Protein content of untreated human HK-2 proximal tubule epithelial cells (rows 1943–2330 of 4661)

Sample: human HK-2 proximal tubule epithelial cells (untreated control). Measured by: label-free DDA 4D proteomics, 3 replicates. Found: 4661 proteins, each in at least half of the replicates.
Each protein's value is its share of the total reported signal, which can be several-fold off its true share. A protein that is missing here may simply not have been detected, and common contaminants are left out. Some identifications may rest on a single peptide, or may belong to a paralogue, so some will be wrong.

symbol,accession,name,amount (ppm)
MRPL55,Q7Z7F7,Large ribosomal subunit protein mL55,29
PABPC1L,Q4VXU2,Polyadenylate-binding protein 1-like,29
APOL2,Q9BQE5,Apolipoprotein L2,29
HLTF,Q14527,Helicase-like transcription factor,29
PI4K2A,Q9BTU6,Phosphatidylinositol 4-kinase type 2-alpha,29
TGFB1I1,O43294,Transforming growth factor beta-1-induced transcript 1 protein,29
TBL3,Q12788,Transducin beta-like protein 3,29
ND1,4535,NADH dehydrogenase subunit 1,29
GSN,P06396,Gelsolin,29
HMGN2,P05204,Non-histone chromosomal protein HMG-17,29
FAM120A,Q9NZB2,Constitutive coactivator of PPAR-gamma-like protein 1,29
TMEM50A,O95807,Transmembrane protein 50A,29
MRPS14,O60783,Small ribosomal subunit protein uS14m,29
CDH6,P55285,Cadherin-6,29
ATAD3B,Q5T9A4,ATPase family AAA domain-containing protein 3B,29
ACAD9,Q9H845,"Complex I assembly factor ACAD9, mitochondrial",29
RNASEH2A,O75792,Ribonuclease H2 subunit A,28
SART1,O43290,U4/U6.U5 tri-snRNP-associated protein 1,28
PAFAH1B3,Q15102,Platelet-activating factor acetylhydrolase IB subunit alpha1,28
UTP4,Q969X6,U3 small nucleolar RNA-associated protein 4 homolog,28
LYRM4,Q9HD34,LYR motif-containing protein 4,28
PLIN2,Q99541,Perilipin-2,28
PRKRA,O75569,Interferon-inducible double-stranded RNA-dependent protein kinase activator A,28
TIPRL,O75663,TIP41-like protein,28
NEU1,Q99519,Sialidase-1,28
CDK4,P11802,Cyclin-dependent kinase 4,28
PTCD3,Q96EY7,Small ribosomal subunit protein mS39,28
SUGT1,Q9Y2Z0,Protein SGT1 homolog,28
HMGCR,P04035,3-hydroxy-3-methylglutaryl-coenzyme A reductase,28
SMARCA5,O60264,SWI/SNF-related matrix-associated actin-dependent regulator of chromatin subfamily A member 5,28
GDPD1,Q8N9F7,Lysophospholipase D GDPD1,28
THEM6,Q8WUY1,Protein THEM6,28
MPST,P25325,3-mercaptopyruvate sulfurtransferase,28
RBM4B,Q9BQ04,RNA-binding protein 4B,28
GGH,Q92820,Gamma-glutamyl hydrolase,28
IPO9,Q96P70,Importin-9,28
SH3GL1,Q99961,Endophilin-A2,28
HARS1,P12081,"Histidine--tRNA ligase, cytoplasmic",28
UFD1,Q92890,Ubiquitin recognition factor in ER-associated degradation protein 1,28
HIP1R,O75146,Huntingtin-interacting protein 1-related protein,28
ITM2B,Q9Y287,Integral membrane protein 2B,28
GATAD2A,Q86YP4,Transcriptional repressor p66-alpha,28
USF2,Q15853,Upstream stimulatory factor 2,28
DEGS1,O15121,Sphingolipid delta(4)-desaturase DES1,28
ACSL1,P33121,Long-chain-fatty-acid--CoA ligase 1,28
SERPINB7,O75635,Serpin B7,28
AKR7A2,O43488,Aflatoxin B1 aldehyde reductase member 2,28
STXBP3,O00186,Syntaxin-binding protein 3,27
RFC5,P40937,Replication factor C subunit 5,27
ARL3,P36405,ADP-ribosylation factor-like protein 3,27
EXOSC3,Q9NQT5,Exosome complex component RRP40,27
AXL,P30530,Tyrosine-protein kinase receptor UFO,27
BIRC2,Q13490,Baculoviral IAP repeat-containing protein 2,27
SMARCC1,Q92922,SWI/SNF complex subunit SMARCC1,27
PDZD11,Q5EBL8,PDZ domain-containing protein 11,27
PLSCR1,O15162,Phospholipid scramblase 1,27
EIF1AX,P47813,"Eukaryotic translation initiation factor 1A, X-chromosomal",27
BST2,Q10589,Bone marrow stromal antigen 2,27
EPPK1,P58107,Epiplakin,27
ASF1A,Q9Y294,Histone chaperone ASF1A,27
NEDD8-MDP1,100528064,NEDD8-MDP1 readthrough,27
SLC38A2,Q96QD8,Sodium-coupled neutral amino acid symporter 2,27
NECAP2,Q9NVZ3,Adaptin ear-binding coat-associated protein 2,27
STXBP2,Q15833,Syntaxin-binding protein 2,27
CCDC115,84317,coiled-coil domain containing 115,27
VBP1,P61758,Prefoldin subunit 3,27
COL14A1,Q05707,Collagen alpha-1(XIV) chain,27
CCNK,O75909,Cyclin-K,27
APOOL,Q6UXV4,MICOS complex subunit MIC27,27
PICALM,Q13492,Phosphatidylinositol-binding clathrin assembly protein,27
RAB22A,Q9UL26,Ras-related protein Rab-22A,27
RBM15,Q96T37,RNA-binding protein 15,27
SRRM1,Q8IYB3,Serine/arginine repetitive matrix protein 1,26
GOLGA2,Q08379,Golgin subfamily A member 2,26
RRP15,Q9Y3B9,RRP15-like protein,26
CPSF3,Q9UKF6,Cleavage and polyadenylation specificity factor subunit 3,26
KNSTRN,Q9Y448,Small kinetochore-associated protein,26
UMPS,P11172,Uridine 5'-monophosphate synthase,26
RAB8A,P61006,Ras-related protein Rab-8A,26
ND3,4537,NADH dehydrogenase subunit 3,26
UCHL3,P15374,Ubiquitin carboxyl-terminal hydrolase isozyme L3,26
POLE4,Q9NR33,DNA polymerase epsilon subunit 4,26
DDX50,Q9BQ39,ATP-dependent RNA helicase DDX50,26
SLC35B2,Q8TB61,Adenosine 3'-phospho 5'-phosphosulfate transporter 1,26
YTHDF3,Q7Z739,YTH domain-containing family protein 3,26
DNAJC3,Q13217,DnaJ homolog subfamily C member 3,26
SLC33A1,O00400,Acetyl-coenzyme A transporter 1,26
GULP1,Q9UBP9,PTB domain-containing engulfment adapter protein 1,26
PRKAR1A,P10644,cAMP-dependent protein kinase type I-alpha regulatory subunit,26
FAM177A1,Q8N128,Protein FAM177A1,26
SRSF4,Q08170,Serine/arginine-rich splicing factor 4,26
FARSA,Q9Y285,Phenylalanine--tRNA ligase alpha subunit,26
EDC4,Q6P2E9,Enhancer of mRNA-decapping protein 4,26
EPCAM,P16422,Epithelial cell adhesion molecule,26
FDFT1,P37268,Squalene synthase,26
ZFR,Q96KR1,Zinc finger RNA-binding protein,26
THOC5,Q13769,THO complex subunit 5,26
ARSA,P15289,Arylsulfatase A,26
C19orf33,64073,chromosome 19 open reading frame 33,26
EBI3,Q14213,Interleukin-27 subunit beta,26
REXO2,Q9Y3B8,"Oligoribonuclease, mitochondrial",26
DNM2,P50570,Dynamin-2,25
RANBP9,Q96S59,Ran-binding protein 9,25
NSL1,Q96IY1,Kinetochore-associated protein NSL1 homolog,25
MICOS13,Q5XKP0,MICOS complex subunit MIC13,25
DPYSL2,Q16555,Dihydropyrimidinase-related protein 2,25
FAM98A,Q8NCA5,Protein FAM98A,25
LSM7,Q9UK45,U6 snRNA-associated Sm-like protein LSm7,25
MSH2,P43246,DNA mismatch repair protein Msh2,25
DYNC1I2,Q13409,Cytoplasmic dynein 1 intermediate chain 2,25
PCNP,Q8WW12,PEST proteolytic signal-containing nuclear protein,25
SMPD4,Q9NXE4,Sphingomyelin phosphodiesterase 4,25
RAB15,P59190,Ras-related protein Rab-15,25
MTAP,Q13126,S-methyl-5'-thioadenosine phosphorylase,25
PXN,P49023,Paxillin,25
DR1,Q01658,Protein Dr1,25
NPEPPS,P55786,Puromycin-sensitive aminopeptidase,25
POLR2H,P52434,"DNA-directed RNA polymerases I, II, and III subunit RPABC3",25
PDXK,O00764,Pyridoxal kinase,25
HMGN5,P82970,High mobility group nucleosome-binding domain-containing protein 5,25
DDX27,Q96GQ7,Probable ATP-dependent RNA helicase DDX27,25
TPD52,P55327,Tumor protein D52,25
TMEM97,Q5BJF2,Sigma intracellular receptor 2,25
HP1BP3,Q5SSJ5,Heterochromatin protein 1-binding protein 3,25
NUP85,Q9BW27,Nuclear pore complex protein Nup85,25
SPCS3,P61009,Signal peptidase complex subunit 3,25
ODR4,Q5SWX8,Protein odr-4 homolog,25
EIF5,P55010,Eukaryotic translation initiation factor 5,25
CSRP2,Q16527,Cysteine and glycine-rich protein 2,25
QNG1,Q5T6V5,Queuosine 5'-phosphate N-glycosylase/hydrolase,25
DAXX,Q9UER7,Death domain-associated protein 6,25
CDC42EP1,Q00587,Cdc42 effector protein 1,25
TMEM14B,Q9NUH8,Transmembrane protein 14B,25
LIN7A,O14910,Protein lin-7 homolog A,25
PSMB9,P28065,Proteasome subunit beta type-9,25
SNX8,Q9Y5X2,Sorting nexin-8,25
PALM2AKAP2,Q9Y2D5,PALM2-AKAP2 fusion protein,25
LUC7L3,O95232,Luc7-like protein 3,24
PDS5A,Q29RF7,Sister chromatid cohesion protein PDS5 homolog A,24
STK24,Q9Y6E0,Serine/threonine-protein kinase 24,24
SLC7A6,Q92536,Y+L amino acid transporter 2,24
GLUL,P15104,Glutamine synthetase,24
NUP37,Q8NFH4,Nucleoporin Nup37,24
MICU2,Q8IYU8,"Calcium uptake protein 2, mitochondrial",24
METAP2,P50579,Methionine aminopeptidase 2,24
FTH1,P02794,Ferritin heavy chain,24
GRWD1,Q9BQ67,Glutamate-rich WD repeat-containing protein 1,24
GNG4,P50150,Guanine nucleotide-binding protein G(I)/G(S)/G(O) subunit gamma-4,24
SURF6,O75683,Surfeit locus protein 6,24
PSMD5,Q16401,26S proteasome non-ATPase regulatory subunit 5,24
PWP2,Q15269,Periodic tryptophan protein 2 homolog,24
RBMS1,P29558,"RNA-binding motif, single-stranded-interacting protein 1",24
WLS,Q5T9L3,Protein wntless homolog,24
FARP1,Q9Y4F1,"FERM, ARHGEF and pleckstrin domain-containing protein 1",24
GSPT2,Q8IYD1,Eukaryotic peptide chain release factor GTP-binding subunit ERF3B,24
NUDCD1,Q96RS6,NudC domain-containing protein 1,24
NDUFA11,Q86Y39,NADH dehydrogenase [ubiquinone] 1 alpha subcomplex subunit 11,24
FAF2,Q96CS3,FAS-associated factor 2,24
MSMO1,Q15800,Methylsterol monooxygenase 1,24
MAPKAPK2,P49137,MAP kinase-activated protein kinase 2,24
NAT14,Q8WUY8,Probable N-acetyltransferase 14,24
PPP2R2A,P63151,Serine/threonine-protein phosphatase 2A 55 kDa regulatory subunit B alpha isoform,24
EIF2A,Q9BY44,Eukaryotic translation initiation factor 2A,24
GATC,O43716,"Glutamyl-tRNA(Gln) amidotransferase subunit C, mitochondrial",24
NPC1,O15118,NPC intracellular cholesterol transporter 1,23
ABCF1,Q8NE71,ATP-binding cassette sub-family F member 1,23
DNM1L,O00429,Dynamin-1-like protein,23
HCFC1,P51610,Host cell factor 1,23
DSG2,Q14126,Desmoglein-2,23
TOLLIP,Q9H0E2,Toll-interacting protein,23
CHRAC1,Q9NRG0,Chromatin accessibility complex protein 1,23
NFS1,Q9Y697,Cysteine desulfurase,23
ZW10,O43264,Centromere/kinetochore protein zw10 homolog,23
NDUFA10,O95299,"NADH dehydrogenase [ubiquinone] 1 alpha subcomplex subunit 10, mitochondrial",23
STOM,P27105,Stomatin,23
GNL2,Q13823,Nucleolar GTP-binding protein 2,23
PSMD10,O75832,26S proteasome non-ATPase regulatory subunit 10,23
AQR,O60306,RNA helicase aquarius,23
NAE1,Q13564,NEDD8-activating enzyme E1 regulatory subunit,23
HIGD1A,Q9Y241,"HIG1 domain family member 1A, mitochondrial",23
RBM12B,Q8IXT5,RNA-binding protein 12B,23
PRPH,P41219,Peripherin,23
MALSU1,Q96EH3,Mitochondrial assembly of ribosomal large subunit protein 1,23
CLEC4E,Q9ULY5,C-type lectin domain family 4 member E,23
SARS1,P49591,"Serine--tRNA ligase, cytoplasmic",23
TMEM9,Q9P0T7,Proton-transporting V-type ATPase complex assembly regulator TMEM9,23
POLR2C,P19387,DNA-directed RNA polymerase II subunit RPB3,23
SEC23A,Q15436,Protein transport protein Sec23A,23
SLC25A10,Q9UBX3,Mitochondrial dicarboxylate carrier,23
ARFIP1,P53367,Arfaptin-1,23
GDF15,Q99988,Growth/differentiation factor 15,23
NOL9,Q5SY16,Polynucleotide 5'-hydroxyl-kinase NOL9,23
ATAD3C,Q5T2N8,ATPase family AAA domain-containing protein 3C,23
PDHX,O00330,"Pyruvate dehydrogenase protein X component, mitochondrial",23
NUP214,P35658,Nuclear pore complex protein Nup214,23
PLAUR,Q03405,Urokinase plasminogen activator surface receptor,23
CTNNBL1,Q8WYA6,Beta-catenin-like protein 1,23
LAMP1,P11279,Lysosome-associated membrane glycoprotein 1,23
DYNLT1,P63172,Dynein light chain Tctex-type 1,23
UBE2V2,Q15819,Ubiquitin-conjugating enzyme E2 variant 2,23
TNFAIP2,Q03169,Tumor necrosis factor alpha-induced protein 2,22
PREB,Q9HCU5,Guanine nucleotide-exchange factor SEC12,22
RBM27,Q9P2N5,RNA-binding protein 27,22
THOC3,Q96J01,THO complex subunit 3,22
EXOC1,Q9NV70,Exocyst complex component 1,22
POLR2E,P19388,"DNA-directed RNA polymerases I, II, and III subunit RPABC1",22
GPAA1,O43292,GPI-anchor transamidase component GPAA1,22
ZC3HAV1,Q7Z2W4,Zinc finger CCCH-type antiviral protein 1,22
ATPAF1,Q5TC12,ATP synthase mitochondrial F1 complex assembly factor 1,22
SMARCAL1,Q9NZC9,SWI/SNF-related matrix-associated actin-dependent regulator of chromatin subfamily A-like protein 1,22
SEPTIN6,Q14141,Septin-6,22
ALDH6A1,Q02252,"Methylmalonate-semialdehyde/malonate-semialdehyde dehydrogenase [acylating], mitochondrial",22
EXOSC7,Q15024,Exosome complex component RRP42,22
GNPDA2,Q8TDQ7,Glucosamine-6-phosphate deaminase 2,22
PPAT,Q06203,Amidophosphoribosyltransferase,22
PEX19,P40855,Peroxisomal biogenesis factor 19,22
SLC7A5,Q01650,Large neutral amino acids transporter small subunit 1,22
MRPS25,P82663,Small ribosomal subunit protein mS25,22
BOLA3,Q53S33,BolA-like protein 3,22
GFM2,Q969S9,"Ribosome-releasing factor 2, mitochondrial",22
NADK2,Q4G0N4,"NAD kinase 2, mitochondrial",22
TMEM14C,Q9P0S9,Transmembrane protein 14C,22
APP,P05067,Amyloid-beta precursor protein,22
CCDC6,Q16204,Coiled-coil domain-containing protein 6,22
KIF23,Q02241,Kinesin-like protein KIF23,22
MDC1,Q14676,Mediator of DNA damage checkpoint protein 1,22
MAD2L1,Q13257,Mitotic spindle assembly checkpoint protein MAD2A,22
STRN,O43815,Striatin,22
NOL6,Q9H6R4,Nucleolar protein 6,22
PPIL3,Q9H2H8,Peptidyl-prolyl cis-trans isomerase-like 3,21
AARS1,P49588,"Alanine--tRNA ligase, cytoplasmic",21
TRMT112,Q9UI30,Multifunctional methyltransferase subunit TRM112-like protein,21
EMC3,Q9P0I2,ER membrane protein complex subunit 3,21
SLC35E1,Q96K37,Solute carrier family 35 member E1,21
RTN4IP1,Q8WWV3,"NAD(P)H oxidoreductase RTN4IP1, mitochondrial",21
U2SURP,O15042,U2 snRNP-associated SURP motif-containing protein,21
MBOAT7,Q96N66,Membrane-bound acylglycerophosphatidylinositol O-acyltransferase MBOAT7,21
MRPL16,Q9NX20,Large ribosomal subunit protein uL16m,21
CENPV,Q7Z7K6,Centromere protein V,21
BYSL,Q13895,Bystin,21
SELENOI,Q9C0D9,Ethanolaminephosphotransferase 1,21
RBM17,Q96I25,Splicing factor 45,21
SCARB2,Q14108,Lysosome membrane protein 2,21
UBQLN4,Q9NRR5,Ubiquilin-4,21
ITGB5,P18084,Integrin beta-5,21
RAB4A,P20338,Ras-related protein Rab-4A,21
CUL3,Q13618,Cullin-3,21
ACAA1,P09110,"3-ketoacyl-CoA thiolase, peroxisomal",21
TCERG1,O14776,Transcription elongation regulator 1,21
EHHADH,Q08426,Peroxisomal bifunctional enzyme,21
MET,P08581,Hepatocyte growth factor receptor,21
RAP2B,P61225,Ras-related protein Rap-2b,21
MAIP1,Q8WWC4,"m-AAA protease-interacting protein 1, mitochondrial",21
UCHL5,Q9Y5K5,Ubiquitin carboxyl-terminal hydrolase isozyme L5,21
BCAT2,O15382,"Branched-chain-amino-acid aminotransferase, mitochondrial",21
ULK1,O75385,Serine/threonine-protein kinase ULK1,21
MRPS24,Q96EL2,Small ribosomal subunit protein uS3m,21
USP7,Q93009,Ubiquitin carboxyl-terminal hydrolase 7,21
PRPF6,O94906,Pre-mRNA-processing factor 6,21
DPYSL3,Q14195,Dihydropyrimidinase-related protein 3,21
RFC3,P40938,Replication factor C subunit 3,21
DTD1,Q8TEA8,D-aminoacyl-tRNA deacylase 1,21
TGFB1,P01137,Transforming growth factor beta-1 proprotein,21
SDHB,P21912,"Succinate dehydrogenase [ubiquinone] iron-sulfur subunit, mitochondrial",21
GNA13,Q14344,Guanine nucleotide-binding protein subunit alpha-13,21
RAVER1,Q8IY67,Ribonucleoprotein PTB-binding 1,21
SPECC1,Q5M775,Cytospin-B,21
COL4A2,P08572,Collagen alpha-2(IV) chain,21
TOP2A,P11388,DNA topoisomerase 2-alpha,21
POGLUT3,Q7Z4H8,Protein O-glucosyltransferase 3,21
NELFB,Q8WX92,Negative elongation factor B,21
FREM1,Q5H8C1,FRAS1-related extracellular matrix protein 1,21
NUP58,Q9BVL2,Nucleoporin p58/p45,20
HMCN2,Q8NDA2,Hemicentin-2,20
YLPM1,P49750,YLP motif-containing protein 1,20
PMM2,O15305,Phosphomannomutase 2,20
BAIAP2L1,Q9UHR4,BAR/IMD domain-containing adapter protein 2-like 1,20
FECH,P22830,"Ferrochelatase, mitochondrial",20
ARFRP1,Q13795,ADP-ribosylation factor-related protein 1,20
PAF1,Q8N7H5,RNA polymerase II-associated factor 1 homolog,20
COPS4,Q9BT78,COP9 signalosome complex subunit 4,20
ATG3,Q9NT62,Ubiquitin-like-conjugating enzyme ATG3,20
SCD,O00767,Stearoyl-CoA desaturase,20
TP53I3,Q53FA7,Quinone oxidoreductase PIG3,20
BDH1,Q02338,"D-beta-hydroxybutyrate dehydrogenase, mitochondrial",20
MRPL10,Q7Z7H8,Large ribosomal subunit protein uL10m,20
SHC1,P29353,SHC-transforming protein 1,20
JPT2,Q9H910,Jupiter microtubule associated homolog 2,20
PPIL4,Q8WUA2,Peptidyl-prolyl cis-trans isomerase-like 4,20
TRIM32,Q13049,E3 ubiquitin-protein ligase TRIM32,20
TXNDC9,O14530,Thioredoxin domain-containing protein 9,20
BID,P55957,BH3-interacting domain death agonist,20
MEPCE,Q7L2J0,7SK snRNA methylphosphate capping enzyme,20
MTX1,Q13505,Metaxin-1,20
EIF4G2,P78344,Eukaryotic translation initiation factor 4 gamma 2,20
CHMP4B,Q9H444,Charged multivesicular body protein 4b,20
SYMPK,Q92797,Symplekin,20
NPTN,Q9Y639,Neuroplastin,20
TAP1,Q03518,Antigen peptide transporter 1,20
OSBPL8,Q9BZF1,Oxysterol-binding protein-related protein 8,20
NRBP1,Q9UHY1,Nuclear receptor-binding protein,20
PPIG,Q13427,Peptidyl-prolyl cis-trans isomerase G,20
MINPP1,Q9UNW1,Multiple inositol polyphosphate phosphatase 1,20
COPS3,Q9UNS2,COP9 signalosome complex subunit 3,20
GFRA1,P56159,GDNF family receptor alpha-1,20
PRXL2A,Q9BRX8,Peroxiredoxin-like 2A,20
NDUFB7,P17568,NADH dehydrogenase [ubiquinone] 1 beta subcomplex subunit 7,20
TSPO,706,translocator protein,20
UBXN1,Q04323,UBX domain-containing protein 1,20
PAIP1,Q9H074,Polyadenylate-binding protein-interacting protein 1,20
RRAS,P10301,Ras-related protein R-Ras,20
NDUFB8,O95169,"NADH dehydrogenase [ubiquinone] 1 beta subcomplex subunit 8, mitochondrial",20
NAPG,Q99747,Gamma-soluble NSF attachment protein,20
SEMA3C,Q99985,Semaphorin-3C,20
DDT,P30046,D-dopachrome decarboxylase,20
PLAU,P00749,Urokinase-type plasminogen activator,20
SIRPA,P78324,Tyrosine-protein phosphatase non-receptor type substrate 1,20
SIRPB1,10326,signal regulatory protein beta 1,20
PDLIM5,Q96HC4,PDZ and LIM domain protein 5,20
MYH14,Q7Z406,Myosin-14,20
CHCHD6,Q9BRQ6,MICOS complex subunit MIC25,20
TK1,P04183,"Thymidine kinase, cytosolic",20
MBD2,Q9UBB5,Methyl-CpG-binding domain protein 2,20
ANLN,Q9NQW6,Anillin,19
ME3,Q16798,"NADP-dependent malic enzyme, mitochondrial",19
CIAPIN1,Q6FI81,Anamorsin,19
C1orf35,79169,chromosome 1 open reading frame 35,19
EPN1,Q9Y6I3,Epsin-1,19
AP1M1,Q9BXS5,AP-1 complex subunit mu-1,19
STT3B,Q8TCJ2,Dolichyl-diphosphooligosaccharide--protein glycosyltransferase subunit STT3B,19
ROMO1,P60602,Reactive oxygen species modulator 1,19
PSMB6,P28072,Proteasome subunit beta type-6,19
MAVS,Q7Z434,Mitochondrial antiviral-signaling protein,19
DNAJB12,Q9NXW2,DnaJ homolog subfamily B member 12,19
PRKAR2A,P13861,cAMP-dependent protein kinase type II-alpha regulatory subunit,19
FAM162A,Q96A26,Protein FAM162A,19
NFKB2,Q00653,Nuclear factor NF-kappa-B p100 subunit,19
SF3B5,Q9BWJ5,Splicing factor 3B subunit 5,19
GALE,Q14376,UDP-glucose 4-epimerase,19
SUPT6H,Q7KZ85,Transcription elongation factor SPT6,19
CPNE1,Q99829,Copine-1,19
MRPS31,Q92665,Small ribosomal subunit protein mS31,19
RABL3,Q5HYI8,Rab-like protein 3,19
KIF5B,P33176,Kinesin-1 heavy chain,19
ARPC4-TTLL3,100526693,ARPC4-TTLL3 readthrough,19
TRAM1,Q15629,Translocating chain-associated membrane protein 1,19
WDR26,Q9H7D7,WD repeat-containing protein 26,19
DBT,P11182,"Lipoamide acyltransferase component of branched-chain alpha-keto acid dehydrogenase complex, mitochondrial",19
AFG3L2,Q9Y4W6,Mitochondrial inner membrane m-AAA protease component AFG3L2,19
TOR1A,O14656,Torsin-1A,19
RIF1,Q5UIP0,Telomere-associated protein RIF1,19
FUCA1,P04066,Tissue alpha-L-fucosidase,19
TES,Q9UGI8,Testin,19
ANKFY1,Q9P2R3,Rabankyrin-5,19
CCT6B,Q92526,T-complex protein 1 subunit zeta-2,19
SNX12,Q9UMY4,Sorting nexin-12,19
ORC4,O43929,Origin recognition complex subunit 4,19
TPCN1,Q9ULQ1,Two pore channel protein 1,19
GPAT2,Q6NUI2,"Glycerol-3-phosphate acyltransferase 2, mitochondrial",19
FIS1,Q9Y3D6,Mitochondrial fission 1 protein,19
NELFCD,Q8IXH7,Negative elongation factor C/D,19
MRPS34,P82930,Small ribosomal subunit protein mS34,19
TMED5,Q9Y3A6,Transmembrane emp24 domain-containing protein 5,19
MAP1B,P46821,Microtubule-associated protein 1B,19
CCDC124,Q96CT7,Coiled-coil domain-containing protein 124,19
STK26,Q9P289,Serine/threonine-protein kinase 26,19
VKORC1L1,Q8N0U8,Vitamin K epoxide reductase complex subunit 1-like protein 1,19
NUBP2,Q9Y5Y2,Cytosolic Fe-S cluster assembly factor NUBP2,19
SNX1,Q13596,Sorting nexin-1,19
MAPK3,P27361,Mitogen-activated protein kinase 3,19
COL6A2,P12110,Collagen alpha-2(VI) chain,19
FAT1,Q14517,Protocadherin Fat 1,19
RPL22L1,Q6P5R6,Ribosomal protein eL22-like,18
CHCHD2,Q9Y6H1,Coiled-coil-helix-coiled-coil-helix domain-containing protein 2,18
ASAH1,Q13510,Acid ceramidase,18
CDK6,Q00534,Cyclin-dependent kinase 6,18
ACO1,P21399,Cytoplasmic aconitate hydratase,18
PEPD,P12955,Xaa-Pro dipeptidase,18
PSMG1,O95456,Proteasome assembly chaperone 1,18
HIGD2A,Q9BW72,"HIG1 domain family member 2A, mitochondrial",18
ATAD1,Q8NBU5,Outer mitochondrial transmembrane helix translocase,18
MFGE8,Q08431,Lactadherin,18
COA6,Q5JTJ3,Cytochrome c oxidase assembly factor 6 homolog,18
GET4,Q7L5D6,Golgi to ER traffic protein 4 homolog,18
GID8,Q9NWU2,Glucose-induced degradation protein 8 homolog,18
PTPRJ,Q12913,Receptor-type tyrosine-protein phosphatase eta,18
LCN2,P80188,Neutrophil gelatinase-associated lipocalin,18
MRPS26,Q9BYN8,Small ribosomal subunit protein mS26,18